# Sus scrofa FAM136A Protein FAM136A

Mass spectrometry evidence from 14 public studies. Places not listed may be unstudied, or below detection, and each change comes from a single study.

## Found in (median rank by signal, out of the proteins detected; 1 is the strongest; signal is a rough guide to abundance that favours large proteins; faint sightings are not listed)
- sperm; rank 170 of 1700 (1 study)
- sperm; rank 340 of 1800 (1 study)
- skeletal muscle; rank 630 of 3000 (1 study)
- liver; rank 1200 of 5600 (1 study)
- skeletal muscle; rank 460 of 780 (1 study)
- pancreas; rank 1800 of 6500 (2 studies, 980 to 2600)
- granulosa cells; rank 1600 of 3100 (1 study)
- pancreatic ductal organoids; rank 2700 of 8300 (1 study)
- peripheral blood mononuclear cells; rank 2000 of 2800 (1 study)
- lung; rank 2800 of 4600 (1 study)
- cerebral cortex; rank 3000 of 4600 (1 study)
- anterior pituitary cells; rank 3600 of 6400 (1 study)
- endometrium; rank 3400 of 5100 (1 study)

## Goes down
- skeletal muscle (tibialis cranialis) of 3.5-month-old pigs; Duchenne muscular dystrophy model (DMD exon 52 deletion) vs wild type: 1.6x (n=3)